HVO_0017 ATPase involved in flagella biogenesis, Haloferax volcanii

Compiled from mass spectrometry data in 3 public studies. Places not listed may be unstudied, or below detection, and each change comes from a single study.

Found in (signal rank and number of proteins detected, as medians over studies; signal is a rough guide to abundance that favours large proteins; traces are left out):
- cultured cells | rank 450 of 2100 (2 studies, 320 to 570)

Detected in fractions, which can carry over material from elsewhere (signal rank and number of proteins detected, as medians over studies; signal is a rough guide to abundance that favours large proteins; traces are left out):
- cultured cells, soluble fraction | rank 150 of 2200 (1 study)
- cultured cells, membranes | rank 310 of 2200 (1 study)